## Schizosaccharomyces pombe Probable 3-mercaptopyruvate sulfurtransferase (tum1)

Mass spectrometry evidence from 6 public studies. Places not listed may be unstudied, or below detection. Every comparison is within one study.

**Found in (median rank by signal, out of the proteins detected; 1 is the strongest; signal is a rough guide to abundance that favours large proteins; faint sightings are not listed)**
cultured cells	no. 810 of 1800 (4 studies, 570 to 1100)

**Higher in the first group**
phosphate-free medium for 4 h vs before starvation [Schizosaccharomyces pombe whole-cell lysates]: 1.8×
phosphate-free medium for 8 h vs before starvation [Schizosaccharomyces pombe whole-cell lysates]: 3×
phosphate-free medium for 12 h vs before starvation [Schizosaccharomyces pombe whole-cell lysates]: 3.6×
phosphate-free medium for 24 h vs before starvation [Schizosaccharomyces pombe whole-cell lysates]: 4.2×
phosphate starvation for 12 h vs phosphate-replete medium [culture medium of Schizosaccharomyces pombe cells grown in defined synthetic medium for 12 h]: 4.3× (n=3)